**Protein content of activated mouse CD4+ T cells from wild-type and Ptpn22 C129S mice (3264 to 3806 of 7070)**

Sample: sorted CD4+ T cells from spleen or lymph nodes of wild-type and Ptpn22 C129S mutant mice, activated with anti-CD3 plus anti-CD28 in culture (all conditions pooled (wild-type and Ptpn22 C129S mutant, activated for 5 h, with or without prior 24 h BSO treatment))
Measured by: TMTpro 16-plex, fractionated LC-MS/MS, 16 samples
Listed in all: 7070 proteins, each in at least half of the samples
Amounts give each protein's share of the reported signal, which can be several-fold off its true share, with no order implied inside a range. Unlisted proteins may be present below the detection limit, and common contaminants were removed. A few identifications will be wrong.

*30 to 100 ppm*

| Gene | Name |
| --- | --- |
| Aamdc | Mth938 domain-containing protein |
| Aarsd1 | Alanyl-tRNA editing protein Aarsd1 |
| Aatf | Protein AATF |
| Abcg1 | ATP-binding cassette sub-family G member 1 |
| Abhd16a | Phosphatidylserine lipase ABHD16A |
| Acsl3 | Fatty acid CoA ligase Acsl3 |
| Actr5 | Actin-related protein 5 |
| Adi1 | Acireductone dioxygenase |
| Anapc4 | Anaphase-promoting complex subunit 4 |
| Anapc5 | Anaphase-promoting complex subunit 5 |
| Ankmy2 | Ankyrin repeat and MYND domain-containing protein 2 |
| Ankrd13a | Ankyrin repeat domain-containing protein 13A |
| Ankrd28 | Serine/threonine-protein phosphatase 6 regulatory ankyrin repeat subunit A |
| Anp32e | Acidic leucine-rich nuclear phosphoprotein 32 family member E |
| Apoo | MICOS complex subunit Mic26 |
| Aprt | Adenine phosphoribosyltransferase |
| Arf5 | ADP-ribosylation factor 5 |
| Arl14ep | ARL14 effector protein |
| Armc1 | Armadillo repeat-containing protein 1 |
| Armc6 | Armadillo repeat-containing protein 6 |
| Armt1 | Damage-control phosphatase ARMT1 |
| Arnt | Aryl hydrocarbon receptor nuclear translocator |
| Arpp19 | cAMP-regulated phosphoprotein 19 |
| Asns | Asparagine synthetase [glutamine-hydrolyzing] |
| Atp2b4 | Plasma membrane calcium-transporting ATPase 4 |
| Atp6v0a2 | V-type proton ATPase 116 kDa subunit a 2 |
| Atp6v0d1 | V-type proton ATPase subunit d 1 |
| Atp6v1d | V-type proton ATPase subunit D |
| Atp6v1h | V-type proton ATPase subunit H |
| Atp8a1 | Phospholipid-transporting ATPase IA |
| Atxn2 | Ataxin-2 |
| Avl9 | Late secretory pathway protein AVL9 homolog |
| Becn1 | Beclin-1 |
| Bnip1 | Vesicle transport protein SEC20 |
| Brms1 | Breast cancer metastasis-suppressor 1 homolog |
| Cblb | E3 ubiquitin-protein ligase CBL-B |
| Cbx8 | Chromobox protein homolog 8 |
| Cc2d1a | Coiled-coil and C2 domain-containing protein 1A |
| Ccdc124 | Coiled-coil domain-containing protein 124 |
| Ccdc134 | Coiled-coil domain-containing protein 134 |
| Ccdc88c | Protein Daple |
| Ccnh | Cyclin-H |
| Ccnl1 | Cyclin-L1 |
| Ccnl2 | Cyclin-L2 |
| Ccsap | Centriole, cilia and spindle-associated protein |
| Cd163 | Scavenger receptor cysteine-rich type 1 protein M130 |
| Cd47 | Leukocyte surface antigen CD47 |
| Cdk17 | Cyclin-dependent kinase 17 |
| Cdk6 | Cyclin-dependent kinase 6 |
| Cdk9 | Cyclin-dependent kinase 9 |
| Cdkn1b | Cyclin-dependent kinase inhibitor 1B |
| Cep128 | Centrosomal protein of 128 kDa |
| Chchd6 | MICOS complex subunit Mic25 |
| Chid1 | Chitinase domain-containing protein 1 |
| Cisd3 | CDGSH iron-sulfur domain-containing protein 3, mitochondrial |
| Ciz1 | CDKN1A interacting zinc finger protein 1 |
| Clec16a | Protein CLEC16A |
| Clic4 | Chloride intracellular channel protein 4 |
| Clpb | Mitochondrial disaggregase |
| Cluh | Clustered mitochondria protein homolog |
| Cmah | Cytidine monophosphate-N-acetylneuraminic acid hydroxylase |
| Cnn3 | Calponin-3 |
| Cnot2 | CCR4-NOT transcription complex subunit 2 |
| Cog5 | Conserved oligomeric Golgi complex subunit 5 |
| Cog6 | Conserved oligomeric Golgi complex subunit 6 |
| Col1a2 | Collagen alpha-2(I) chain |
| Col6a2 | Collagen alpha-2(VI) chain |
| Colgalt1 | Procollagen galactosyltransferase 1 |
| Copz1 | Coatomer subunit zeta-1 |
| Coq3 | Ubiquinone biosynthesis O-methyltransferase, mitochondrial |
| Coro2a | Coronin-2A |
| Cox7a2 | Cytochrome c oxidase subunit 7A2, mitochondrial |
| Crtc2 | CREB-regulated transcription coactivator 2 |
| Cryzl1 | Quinone oxidoreductase-like protein 1 |
| Cstf2t | Cleavage stimulation factor subunit 2 tau variant |
| Cutc | Copper homeostasis protein cutC homolog |
| Cux1 | Homeobox protein cut-like 1 |
| Cxcr3 | C-X-C chemokine receptor type 3 |
| Dad1 | Dolichyl-diphosphooligosaccharide--protein glycosyltransferase subunit DAD1 |
| Daxx | Death domain-associated protein 6 |
| Dcun1d1 | DCN1-like protein 1 |
| Ddt | D-dopachrome decarboxylase |
| Ddx49 | Probable ATP-dependent RNA helicase DDX49 |
| Ddx50 | ATP-dependent RNA helicase DDX50 |
| Dera | Deoxyribose-phosphate aldolase |
| Dgcr8 | Microprocessor complex subunit DGCR8 |
| Dnaaf5 | Dynein axonemal assembly factor 5 |
| Dok1 | Docking protein 1 |
| Dop1b | Protein DOP1B |
| Dpm3 | Dolichol-phosphate mannosyltransferase subunit 3 |
| Dtd1 | D-aminoacyl-tRNA deacylase 1 |
| Ear2 | Eosinophil cationic protein 2 |
| Ebp | 3-beta-hydroxysteroid-Delta(8),Delta(7)-isomerase |
| Ehmt1 | Histone-lysine N-methyltransferase EHMT1 |
| Ei24 | Etoposide-induced protein 2.4 |
| Eif2ak2 | Interferon-induced, double-stranded RNA-activated protein kinase |
| Eif2b2 | Translation initiation factor eIF2B subunit beta |
| Eif3j1/Eif3j2 | Eukaryotic translation initiation factor 3 subunit J-A |
| Eif4e | Eukaryotic translation initiation factor 4E |
| Eif4enif1 | Eukaryotic translation initiation factor 4E transporter |
| Elp3 | Elongator complex protein 3 |
| Emsy | BRCA2-interacting transcriptional repressor EMSY |
| Engase | Cytosolic endo-beta-N-acetylglucosaminidase |
| Entpd1 | Ectonucleoside triphosphate diphosphohydrolase 1 |
| Ercc4 | DNA repair endonuclease XPF |
| Ethe1 | Persulfide dioxygenase ETHE1, mitochondrial |
| Ewsr1 | RNA-binding protein EWS |
| Exosc3 | Exosome complex component RRP40 |
| Fam98c | Family with sequence similarity 98, member C |
| Fastkd2 | FAST kinase domain-containing protein 2, mitochondrial |
| Fbxl20 | F-box/LRR-repeat protein 20 |
| Fbxl8 | F-box/LRR-repeat protein 8 |
| Fbxo6 | F-box only protein 6 |
| Fcn1 | Ficolin-1 |
| Fhip2a | FHF complex subunit HOOK interacting protein 2A |
| Fis1 | Mitochondrial fission 1 protein |
| Fkbp1a | Peptidyl-prolyl cis-trans isomerase FKBP1A |
| Fndc3a | Fibronectin type-III domain-containing protein 3A |
| Focad | Focadhesin |
| Fundc2 | FUN14 domain-containing protein 2 |
| Gabarapl2 | Gamma-aminobutyric acid receptor-associated protein-like 2 |
| Gabpb2 | GA-binding protein subunit beta-2 |
| Gale | UDP-glucose 4-epimerase |
| Gatm | Glycine amidinotransferase, mitochondrial |
| Gcc2 | GRIP and coiled-coil domain-containing protein 2 |
| Gclm | Glutamate--cysteine ligase regulatory subunit |
| Gga1 | ADP-ribosylation factor-binding protein GGA1 |
| Ggct | Gamma-glutamylcyclotransferase |
| Ggps1 | Geranylgeranyl pyrophosphate synthase |
| Glrx5 | Glutaredoxin-related protein 5, mitochondrial |
| Gnl1 | Guanine nucleotide-binding protein-like 1 |
| Gnpnat1 | Glucosamine 6-phosphate N-acetyltransferase |
| Golm1 | Golgi membrane protein 1 |
| Gramd2b | GRAM domain-containing protein 2B |
| Gstt2 | Glutathione S-transferase theta-2 |
| Gtf2e2 | General transcription factor IIE subunit 2 |
| Hagh | Hydroxyacylglutathione hydrolase, mitochondrial |
| Haus6 | HAUS augmin-like complex, subunit 6 |
| Hdac3 | Histone deacetylase 3 |
| Hdgfl3 | Hepatoma-derived growth factor-related protein 3 |
| Hectd3 | E3 ubiquitin-protein ligase HECTD3 |
| Hk2 | Hexokinase-2 |
| Hyi | Putative hydroxypyruvate isomerase |
| Icam2 | Intercellular adhesion molecule 2 |
| Ifi208 | Interferon-activable protein 208 |
| Ikzf2 | Zinc finger protein Helios |
| Il2rg | Cytokine receptor common subunit gamma |
| Ints15 | Integrator complex subunit 15 |
| Ints2 | Integrator complex subunit 2 |
| Iscu | Iron-sulfur cluster assembly enzyme ISCU |
| Itgav | Integrin alpha-V |
| Jade2 | E3 ubiquitin-protein ligase Jade-2 |
| Jup | Junction plakoglobin |
| Kansl3 | KAT8 regulatory NSL complex subunit 3 |
| Kdm2b | Lysine-specific demethylase 2B |
| Kdm3a | Lysine-specific demethylase 3A |
| Kgd4 | Alpha-ketoglutarate dehydrogenase component 4 |
| Kiaa2013 | Uncharacterized protein KIAA2013 |
| Krit1 | Krev interaction trapped protein 1 |
| Lactb2 | Endoribonuclease LACTB2 |
| Lancl2 | LanC-like protein 2 |
| Larp4 | La-related protein 4 |
| Larp4b | La-related protein 4B |
| Lclat1 | Lysocardiolipin acyltransferase 1 |
| Leng8 | Leukocyte receptor cluster member 8 homolog |
| Lrch3 | DISP complex protein LRCH3 |
| Lyn | Tyrosine-protein kinase Lyn |
| Mad2l1 | Mitotic spindle assembly checkpoint protein MAD2A |
| Mak16 | Protein MAK16 homolog |
| Map2k3 | Dual specificity mitogen-activated protein kinase kinase 3 |
| Map3k3 | Mitogen-activated protein kinase kinase kinase 3 |
| Map3k4 | Mitogen-activated protein kinase kinase kinase 4 |
| Map4k2 | Mitogen-activated protein kinase kinase kinase kinase 2 |
| Mapk14 | Mitogen-activated protein kinase 14 |
| Marcks | Myristoylated alanine-rich C-kinase substrate |
| Mark3 | MAP/microtubule affinity-regulating kinase 3 |
| Mast3 | Microtubule-associated serine/threonine-protein kinase 3 |
| Maz | Myc-associated zinc finger protein |
| Mbtd1 | MBT domain-containing protein 1 |
| Mdm1 | Nuclear protein MDM1 |
| Mdp1 | Magnesium-dependent phosphatase 1 |
| Meaf6 | Chromatin modification-related protein MEAF6 |
| Med25 | Mediator of RNA polymerase II transcription subunit 25 |
| Mettl14 | N(6)-adenosine-methyltransferase non-catalytic subunit METTL14 |
| Mfsd10 | Major facilitator superfamily domain-containing protein 10 |
| Micos10 | MICOS complex subunit Mic10 |
| Mif | Macrophage migration inhibitory factor |
| Mob2 | MOB kinase activator 2 |
| Mpc1 | Mitochondrial pyruvate carrier 1 |
| Mphosph8 | M-phase phosphoprotein 8 |
| Mrgbp | MRG/MORF4L-binding protein |
| Mrpl1 | Large ribosomal subunit protein uL1m |
| Mrpl19 | Large ribosomal subunit protein bL19m |
| Mrpl32 | Large ribosomal subunit protein bL32m |
| Mrps10 | Small ribosomal subunit protein uS10m |
| Mrps18a | Large ribosomal subunit protein mL66 |
| Mrps9 | Small ribosomal subunit protein uS9m |
| Mrrf | Ribosome-recycling factor, mitochondrial |
| Msl1 | Male-specific lethal 1 homolog |
| Mtfr1l | Mitochondrial fission regulator 1-like |
| Mthfd2 | Bifunctional methylenetetrahydrofolate dehydrogenase/cyclohydrolase, mitochondrial |
| Mtmr12 | Myotubularin-related protein 12 |
| Myo1e | Unconventional myosin-Ie |
| Naa25 | N-alpha-acetyltransferase 25, NatB auxiliary subunit |
| Ncoa3 | Nuclear receptor coactivator 3 |
| Ndrg1 | Protein NDRG1 |
| Ndufaf5 | Arginine-hydroxylase NDUFAF5, mitochondrial |
| Ndufs5 | NADH dehydrogenase [ubiquinone] iron-sulfur protein 5 |
| Nedd1 | Protein NEDD1 |
| Nemp1 | Nuclear envelope integral membrane protein 1 |
| Nfu1 | NFU1 iron-sulfur cluster scaffold homolog, mitochondrial |
| Nmd3 | 60S ribosomal export protein NMD3 |
| Npc1 | NPC intracellular cholesterol transporter 1 |
| Nqo1 | NAD(P)H dehydrogenase [quinone] 1 |
| Nqo2 | Ribosyldihydronicotinamide dehydrogenase [quinone] |
| Nudt3 | Diphosphoinositol polyphosphate phosphohydrolase 1 |
| Nufip2 | FMR1-interacting protein NUFIP2 |
| Oas3 | 2'-5'-oligoadenylate synthase 3 |
| Odr4 | Protein odr-4 homolog |
| Ofd1 | Centriole and centriolar satellite protein OFD1 |
| Orc3 | Origin recognition complex subunit 3 |
| Orc5 | Origin recognition complex subunit 5 |
| Osbpl3 | Oxysterol-binding protein-related protein 3 |
| Oxa1l | Mitochondrial inner membrane protein OXA1L |
| Paip1 | Polyadenylate-binding protein-interacting protein 1 |
| Pals2 | Protein PALS2 |
| Pan2 | PAN2-PAN3 deadenylation complex catalytic subunit Pan2 |
| Papss1 | Bifunctional 3'-phosphoadenosine 5'-phosphosulfate synthase 1 |
| Pbdc1 | Protein PBDC1 |
| Pced1b | PC-esterase domain-containing protein 1B |
| Pdcd5 | Programmed cell death protein 5 |
| Pde3b | cGMP-inhibited 3',5'-cyclic phosphodiesterase 3B |
| Pex14 | Peroxisomal membrane protein PEX14 |
| Phpt1 | 14 kDa phosphohistidine phosphatase |
| Pibf1 | Progesterone immunomodulatory binding factor 1 |
| Pofut1 | GDP-fucose protein O-fucosyltransferase 1 |
| Pold3 | DNA polymerase delta subunit 3 |
| Pole3 | DNA polymerase epsilon subunit 3 |
| Polr1e | DNA-directed RNA polymerase I subunit RPA49 |
| Polr3b | DNA-directed RNA polymerase III subunit RPC2 |
| Polr3c | DNA-directed RNA polymerase III subunit RPC3 |
| Polr3e | DNA-directed RNA polymerase III subunit RPC5 |
| Pop4 | Ribonuclease P protein subunit p29 |
| Ppfia1 | Ppfia1 protein |
| Ppih | Peptidyl-prolyl cis-trans isomerase H |
| Ppm1d | Protein phosphatase 1D |
| Ppm1f | Protein phosphatase 1F |
| Ppm1h | Protein phosphatase 1H |
| Ppm1m | Protein phosphatase 1M |
| Ppp1cc | Serine/threonine-protein phosphatase PP1-gamma catalytic subunit |
| Ppp2r5c | Serine/threonine-protein phosphatase 2A 56 kDa regulatory subunit gamma isoform |
| Ppp4r1 | Serine/threonine-protein phosphatase 4 regulatory subunit 1 |
| Prdm10 | PR domain zinc finger protein 10 |
| Prkrip1 | PRKR-interacting protein 1 |
| Prrc1 | Protein PRRC1 |
| Psme3 | Proteasome activator complex subunit 3 |
| Ptpn22 | Tyrosine-protein phosphatase non-receptor type 22 |
| Ptpn23 | Tyrosine-protein phosphatase non-receptor type 23 |
| Ptpra | Receptor-type tyrosine-protein phosphatase alpha |
| Pum1 | Pumilio homolog 1 |
| Pus7l | Pseudouridylate synthase PUS7L |
| Q8BGC1 | UPF0489 protein C5orf22 homolog |
| Q8R3Y5 | Uncharacterized protein C19orf47 homolog |
| Rab43 | Ras-related protein Rab-43 |
| Rab5c | Ras-related protein Rab-5C |
| Rab6b | Ras-related protein Rab-6B |
| Rabgap1l | Rab GTPase-activating protein 1-like |
| Rad1 | Cell cycle checkpoint protein RAD1 |
| Ranbp10 | Ran-binding protein 10 |
| Rb1cc1 | RB1-inducible coiled-coil protein 1 |
| Rbbp9 | Serine hydrolase RBBP9 |
| Rbl2 | Retinoblastoma-like protein 2 |
| Rbm12b2 | RNA-binding protein 12B-B |
| Rbm45 | RNA-binding protein 45 |
| Rbpj | Recombining binding protein suppressor of hairless |
| Rcl1 | RNA 3'-terminal phosphate cyclase-like protein |
| Rdh14 | Retinol dehydrogenase 14 |
| Rfk | Riboflavin kinase |
| Rgs19 | Regulator of G-protein signaling 19 |
| Rheb | GTP-binding protein Rheb |
| Rictor | Rapamycin-insensitive companion of mTOR |
| Riox1 | Ribosomal oxygenase 1 |
| Rnf31 | E3 ubiquitin-protein ligase RNF31 |
| Rpf1 | Ribosome production factor 1 |
| Rps19bp1 | Active regulator of SIRT1 |
| Rps6kb2 | Ribosomal protein S6 kinase beta-2 |
| Rrp15 | RRP15-like protein |
| Rsbn1l | Round spermatid basic protein 1-like |
| Rtn4ip1 | NAD(P)H oxidoreductase RTN4IP1, mitochondrial |
| Sars2 | Serine--tRNA ligase, mitochondrial |
| Scin | Scinderin |
| Scrn2 | Secernin-2 |
| Sdf2l1 | Stromal cell-derived factor 2-like protein 1 |
| Sec11c | Signal peptidase complex catalytic subunit SEC11C |
| Septin11 | Septin-11 |
| Sfswap | Splicing factor, suppressor of white-apricot homolog |
| Sgf29 | SAGA-associated factor 29 |
| Sgpp1 | Sphingosine-1-phosphate phosphatase 1 |
| Sgsh | Heparan N-sulfatase |
| Sh2d3c | SH2 domain-containing protein 3C |
| Sh3bgrl | Adapter Sh3bgrl |
| Sike1 | Suppressor of IKBKE 1 |
| Slc25a46 | Mitochondrial outer membrane protein SLC25A46 |
| Slc28a2 | Sodium/nucleoside cotransporter 2 |
| Slc4a7 | Sodium bicarbonate cotransporter 3 |
| Slc9a9 | Sodium/hydrogen exchanger 9 |
| Smarcad1 | SWI/SNF-related matrix-associated actin-dependent regulator of chromatin subfamily A containing DEAD/H box 1 |
| Smc1b | Structural maintenance of chromosomes protein 1B |
| Smg7 | Nonsense-mediated mRNA decay factor SMG7 |
| Smg9 | Nonsense-mediated mRNA decay factor SMG9 |
| Snap23 | Synaptosomal-associated protein 23 |
| Snap29 | Synaptosomal-associated protein 29 |
| Snx15 | Sorting nexin-15 |
| Snx17 | Sorting nexin-17 |
| Snx9 | Sorting nexin-9 |
| Spice1 | Spindle and centriole-associated protein 1 |
| Spin1 | Spindlin-1 |
| Spout1 | 28S rRNA (uridine-N(3))-methyltransferase |
| Sra1 | Steroid receptor RNA activator 1 |
| Srp19 | Signal recognition particle 19 kDa protein |
| Ssr4 | Translocon-associated protein subunit delta |
| Stambpl1 | AMSH-like protease |
| Supt20h | Transcription factor SPT20 homolog |
| Susd2 | Sushi domain-containing protein 2 |
| Syap1 | Synapse-associated protein 1 |
| Tada3 | Transcriptional adapter 3 |
| Taf2 | Transcription initiation factor TFIID subunit 2 |
| Taf5l | TAF5-like RNA polymerase II p300/CBP-associated factor-associated factor 65 kDa subunit 5L |
| Tbc1d8b | TBC1 domain family member 8B |
| Tbcc | Tubulin-specific chaperone C |
| Tbl2 | Transducin beta-like protein 2 |
| Tdp1 | Tyrosyl-DNA phosphodiesterase 1 |
| Terf2ip | Telomeric repeat-binding factor 2-interacting protein 1 |
| Tia1 | Cytotoxic granule associated RNA binding protein TIA1 |
| Tmc8 | Transmembrane channel-like protein 8 |
| Tmed7 | Transmembrane emp24 domain-containing protein 7 |
| Tor1b | Torsin-1B |
| Trac | T-cell receptor alpha chain constant |
| Tradd | Tumor necrosis factor receptor type 1-associated DEATH domain protein |
| Tram1 | Translocating chain-associated membrane protein 1 |
| Trappc2l | Trafficking protein particle complex subunit 2-like protein |
| Trappc4 | Trafficking protein particle complex subunit 4 |
| Trim25 | E3 ubiquitin/ISG15 ligase TRIM25 |
| Trim30a | Tripartite motif-containing protein 30A |
| Trip10 | Cdc42-interacting protein 4 |
| Trmt1l | tRNA (guanine(27)-N(2))-dimethyltransferase |
| Trmu | Mitochondrial tRNA-specific 2-thiouridylase 1 |
| Trub1 | Pseudouridylate synthase TRUB1 |
| Ttc1 | Tetratricopeptide repeat protein 1 |
| Ttpal | Alpha-tocopherol transfer protein-like |
| Tuba1c | Tubulin alpha-1C chain |
| Txlng | Gamma-taxilin |
| Txndc12 | Thioredoxin domain-containing protein 12 |
| Tyk2 | Non-receptor tyrosine-protein kinase TYK2 |
| Tyw5 | tRNA wybutosine-synthesizing protein 5 |
| Ubac2 | Ubiquitin-associated domain-containing protein 2 |
| Ube2e1 | Ubiquitin-conjugating enzyme E2 E1 |
| Ube2h | Ubiquitin-conjugating enzyme E2 H |
| Ube2o | (E3-independent) E2 ubiquitin-conjugating enzyme UBE2O |
| Ube2v2 | Ubiquitin-conjugating enzyme E2 variant 2 |
| Ube3c | Ubiquitin-protein ligase E3C |
| Ubfd1 | Ubiquitin domain-containing protein UBFD1 |
| Ubp1 | Upstream-binding protein 1 |
| Ubqln2 | Ubiquilin-2 |
| Ubqln4 | Ubiquilin-4 |
| Ubr7 | Putative E3 ubiquitin-protein ligase UBR7 |
| Ufm1 | Ubiquitin-fold modifier 1 |
| Uhrf1 | E3 ubiquitin-protein ligase UHRF1 |
| Unc119b | Protein unc-119 homolog B |
| Uprt | Uracil phosphoribosyltransferase homolog |
| Uqcrh | Cytochrome b-c1 complex subunit 6, mitochondrial |
| Usp10 | Ubiquitin carboxyl-terminal hydrolase 10 |
| Usp8 | Ubiquitin carboxyl-terminal hydrolase 8 |
| Vat1 | Synaptic vesicle membrane protein VAT-1 homolog |
| Vps16 | Vacuolar protein sorting-associated protein 16 homolog |
| Vps26a | Vacuolar protein sorting-associated protein 26A |
| Vps26c | Vacuolar protein sorting-associated protein 26C |
| Vps39 | Vam6/Vps39-like protein |
| Vps53 | Vacuolar protein sorting-associated protein 53 homolog |
| Vta1 | Vacuolar protein sorting-associated protein VTA1 homolog |
| Wac | WW domain-containing adapter protein with coiled-coil |
| Wdr48 | WD repeat-containing protein 48 |
| Wdr6 | tRNA (34-2'-O)-methyltransferase regulator WDR6 |
| Wdr91 | WD repeat-containing protein 91 |
| Whr1 | Winged helix repair factor 1 |
| Wls | Protein wntless homolog |
| Xpo4 | Exportin-4 |
| Xpot | Exportin-T |
| Yeats4 | YEATS domain-containing protein 4 |
| Yju2 | Splicing factor YJU2 |
| Ythdf2 | YTH domain-containing family protein 2 |
| Zcrb1 | Zinc finger CCHC-type and RNA-binding motif-containing protein 1 |
| Zfp292 | Zinc finger protein 292 |
| Zfp384 | Zinc finger protein 384 |
| Zfp41 | Zinc finger protein 41 |
| Znf281 | Zinc finger protein 281 |
| Znf652 | Zinc finger protein 652 |
| Znf830 | Zinc finger protein 830 |

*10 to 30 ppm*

| Gene | Protein |
| --- | --- |
| Abhd11 | sn-1-specific diacylglycerol lipase ABHD11 |
| Acp2 | Lysosomal acid phosphatase |
| Als2cl | ALS2 C-terminal-like protein |
| Ankrd26 | Ankyrin repeat domain-containing protein 26 |
| Arfgap1 | ADP-ribosylation factor GTPase-activating protein 1 |
| Atg16l1 | Autophagy-related protein 16-1 |
| Atp5mk | ATP synthase F(0) complex subunit k, mitochondrial |
| Auh | Methylglutaconyl-CoA hydratase, mitochondrial |
| Bacc1 | BPTF-associated chromatin complex component 1 |
| Bckdha | 2-oxoisovalerate dehydrogenase subunit alpha, mitochondrial |
| Bcl2l11 | Bcl-2-like protein 11 |
| Cav1 | Caveolin-1 |
| Ccdc43 | Coiled-coil domain-containing protein 43 |
| Cdk5rap2 | CDK5 regulatory subunit-associated protein 2 |
| Cenpv | Centromere protein V |
| Clcc1 | Chloride channel CLIC-like protein 1 |
| Cmss1 | Protein CMSS1 |
| Cnpy2 | Protein canopy homolog 2 |
| Cog1 | Conserved oligomeric Golgi complex subunit 1 |
| Cog2 | Conserved oligomeric Golgi complex subunit 2 |
| Commd10 | COMM domain-containing protein 10 |
| Cyb5a | Cytochrome b5 |
| Cyp20a1 | Cytochrome P450 20A1 |
| Cyth4 | Cytohesin-4 |
| Dda1 | DET1- and DDB1-associated protein 1 |
| Ddi2 | Protein DDI1 homolog 2 |
| Dennd3 | DENN domain-containing protein 3 |
| Dennd4c | DENN domain-containing protein 4C |
| Dnajb4 | DnaJ homolog subfamily B member 4 |
| Dnajb6 | DnaJ homolog subfamily B member 6 |
| Dnttip1 | Deoxynucleotidyltransferase terminal-interacting protein 1 |
| Dpp7 | Dipeptidyl peptidase 2 |
| Dtx3l | E3 ubiquitin-protein ligase DTX3L |
| Eif2b5 | Translation initiation factor eIF2B subunit epsilon |
| Eipr1 | EARP and GARP complex-interacting protein 1 |
| Exosc5 | Exosome complex component RRP46 |
| Fam78a | Protein FAM78A |
| Fbxo7 | F-box only protein 7 |
| Fibp | Acidic fibroblast growth factor intracellular-binding protein |
| Foxp3 | Forkhead box protein P3 |
| Fra10ac1 | Protein FRA10AC1 homolog |
| Fut8 | Alpha-(1,6)-fucosyltransferase |
| Galnt12 | Polypeptide N-acetylgalactosaminyltransferase 12 |
| Gbe1 | 1,4-alpha-glucan-branching enzyme |
| Gcat | 2-amino-3-ketobutyrate coenzyme A ligase, mitochondrial |
| Gigyf1 | GRB10-interacting GYF protein 1 |
| Gphn | Gephyrin |
| Gpr183 | G-protein coupled receptor 183 |
| Gstm1 | Glutathione S-transferase Mu 1 |
| H2-T23 | H-2 class I histocompatibility antigen, D-37 alpha chain |
| Haus7 | HAUS augmin-like complex subunit 7 |
| Hivep2 | Transcription factor HIVEP2 |
| Hscb | Iron-sulfur cluster co-chaperone protein HscB |
| Hsd17b8 | (3R)-3-hydroxyacyl-CoA dehydrogenase |
| Idnk | Probable gluconokinase |
| Il18r1 | Interleukin-18 receptor 1 |
| Imp3 | U3 small nucleolar ribonucleoprotein protein IMP3 |
| Ino80e | INO80 complex subunit E |
| Inpp4a | Inositol polyphosphate-4-phosphatase type I A |
| Irag2 | Inositol 1,4,5-triphosphate receptor associated 2 |
| Itch | E3 ubiquitin-protein ligase Itchy |
| Itk | Tyrosine-protein kinase ITK/TSK |
| Itm2b | Integral membrane protein 2B |
| Kansl2 | KAT8 regulatory NSL complex subunit 2 |
| Kdm1b | Lysine-specific histone demethylase 1B |
| Khdc4 | KH homology domain-containing protein 4 |
| Klhl6 | Kelch-like protein 6 |
| L3mbtl3 | Lethal(3)malignant brain tumor-like protein 3 |
| Lad1 | Ladinin-1 |
| Lama2 | Laminin subunit alpha-2 |
| Lars2 | Probable leucine--tRNA ligase, mitochondrial |
| Lcor | Ligand dependent nuclear receptor corepressor |
| Lsm8 | U6 snRNA-associated Sm-like protein LSm8 |
| Lyz2 | Lysozyme C-2 |
| Maff | Transcription factor MafF |
| Mix23 | Protein MIX23 |
| Mllt6 | Myeloid/lymphoid or mixed-lineage leukemia; translocated to, 6 |
| Mlst8 | Target of rapamycin complex subunit LST8 |
| Mmab | Corrinoid adenosyltransferase MMAB |
| Mpz | Myelin protein P0 |
| Mrpl10 | Large ribosomal subunit protein uL10m |
| Mrpl15 | Large ribosomal subunit protein uL15m |
| Mrpl53 | Large ribosomal subunit protein mL53 |
| Mrps23 | Small ribosomal subunit protein mS23 |
| Msi2 | RNA-binding protein Musashi homolog 2 |
| Msl2 | E3 ubiquitin-protein ligase MSL2 |
| Mtss1 | Protein MTSS 1 |
| N4bp2 | NEDD4-binding protein 2-like 2 |
| Ndufb8 | NADH dehydrogenase [ubiquinone] 1 beta subcomplex subunit 8, mitochondrial |
| Nepro | Nucleolus and neural progenitor protein |
| Npm3 | Nucleoplasmin-3 |
| Nutf2 | Nuclear transport factor 2 |
| Orai2 | Protein orai-2 |
| Osbpl7 | Oxysterol-binding protein |
| Pgp | Glycerol-3-phosphate phosphatase |
| Plaat3 | Phospholipase A and acyltransferase 3 |
| Pms2 | Mismatch repair endonuclease PMS2 |
| Polr1g | DNA-directed RNA polymerase I subunit RPA34 |
| Pou2f1 | POU domain, class 2, transcription factor 1 |
| Ppme1 | Protein phosphatase methylesterase 1 |
| Ppp4r3b | Serine/threonine-protein phosphatase 4 regulatory subunit 3B |
| Prkar2a | cAMP-dependent protein kinase type II-alpha regulatory subunit |
| Prorsd1 | Prolyl-tRNA synthetase associated domain-containing protein 1 |
| Ptgr2 | Prostaglandin reductase 2 |
| Q8VE95 | UPF0598 protein C8orf82 homolog |
| Qtrt2 | Queuine tRNA-ribosyltransferase accessory subunit 2 |
| Rabl6 | Rab-like protein 6 |
| Rdh11 | Retinol dehydrogenase 11 |
| Rplp2 | Large ribosomal subunit protein P2 |
| Rpp38 | Ribonuclease P protein subunit p38 |
| Scfd2 | Sec1 family domain-containing protein 2 |
| Sf3b6 | Splicing factor 3B subunit 6 |
| Slamf1 | Signaling lymphocytic activation molecule |
| Stat5b | Signal transducer and activator of transcription 5B |
| Stim2 | Stromal interaction molecule 2 |
| Suv39h1 | Histone-lysine N-methyltransferase SUV39H1 |
| Synj2bp | Synaptojanin-2-binding protein |
| Tbc1d17 | TBC1 domain family member 17 |
| Tbc1d9b | TBC1 domain family member 9B |
| Tfe3 | Transcription factor E3 |
| Tgfb1 | Transforming growth factor beta-1 proprotein |
| Tle4/Tle1 | Transducin-like enhancer protein 4 |
| Tmed5 | Transmembrane emp24 domain-containing protein 5 |
| Tmem260 | Protein O-mannosyl-transferase TMEM260 |
| Tnip1 | TNFAIP3-interacting protein 1 |
| Traf2 | TNF receptor-associated factor 2 |
| Trappc10 | Trafficking protein particle complex subunit 10 |
| Trmt11 | tRNA (guanine(10)-N(2))-methyltransferase TRMT11 |
| Tsfm | Elongation factor Ts, mitochondrial |
| Ubap2 | Ubiquitin-associated protein 2 |
| Ube2r2 | Ubiquitin-conjugating enzyme E2 R2 |
| Uck1 | Uridine-cytidine kinase 1 |
| Usf1 | Upstream stimulatory factor 1 |
| Uxt | Protein UXT |
| Vps41 | Vacuolar protein sorting-associated protein 41 homolog |
| Vps45 | Vacuolar protein sorting-associated protein 45 |
| Xpnpep3 | Xaa-Pro aminopeptidase 3 |
| Yipf3 | Protein YIPF3 |
| Zdhhc13 | Palmitoyltransferase ZDHHC13 |
| Zdhhc20 | Palmitoyltransferase ZDHHC20 |
| Zfp809 | Zinc finger protein 809 |
| Zfpm1 | Zinc finger protein ZFPM1 |
| Zfyve19 | Abscission/NoCut checkpoint regulator |
| Znf131 | Zinc finger protein 131 |
| Znf574 | Zinc finger protein 574 |